## CANX, Calnexin in Canis lupus

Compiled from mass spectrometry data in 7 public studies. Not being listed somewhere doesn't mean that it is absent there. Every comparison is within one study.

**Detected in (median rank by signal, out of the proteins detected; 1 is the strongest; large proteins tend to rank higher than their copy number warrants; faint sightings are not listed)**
  endothelial colony-forming cells | rank 220 of 7200 (1 study)
  MDCK cells | rank 98 of 740 (1 study)
  MDCK cells (Canis lupus familiaris with Influenza A virus) | rank 210 of 1300 (1 study)
  SI-6 cells (Canis lupus familiaris with Influenza A virus) | rank 230 of 1300 (1 study)

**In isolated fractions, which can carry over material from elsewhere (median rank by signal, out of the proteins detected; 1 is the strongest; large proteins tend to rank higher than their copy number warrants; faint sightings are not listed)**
  bone marrow mesenchymal stem cells, culture medium | rank 49 of 560 (1 study)
  ileum, mucus | rank 170 of 3100 (1 study)
  jejunum, mucus | rank 190 of 3500 (1 study)
  distal colon, mucus | rank 210 of 3600 (1 study)
  cecum, mucus | rank 200 of 2700 (1 study)
  duodenum, mucus | rank 220 of 3300 (1 study)
  proximal colon, mucus | rank 240 of 3200 (1 study)

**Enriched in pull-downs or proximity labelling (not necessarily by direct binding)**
  streptavidin pull-downs from canine MDCK cells stably expressing OSBP-TurboID-HA vs streptavidin pull-downs from wild-type canine MDCK cells without TurboID; OSBP-TurboID vs wild-type cells without TurboID: 16× (n=3)
  anti-GFP pull-downs from MDCK-C7 cells expressing tagged human claudins or GFP; claudin 11 pull-down vs GFP alone: 2.7× (n=4)
  anti-GFP pull-downs from MDCK-C7 cells expressing tagged human claudins or GFP; claudin 12 pull-down vs GFP alone: 2.8× (n=4)
  anti-GFP pull-downs from MDCK-C7 cells expressing tagged human claudins or GFP; claudin 14 pull-down vs GFP alone: 2.2× (n=4)
  anti-GFP pull-downs from MDCK-C7 cells expressing tagged human claudins or GFP; claudin 24 pull-down vs GFP alone: 2.2× (n=4)
  anti-GFP pull-downs from MDCK-C7 cells expressing tagged human claudins or GFP; claudin 5 pull-down vs GFP alone: 2.4× (n=4)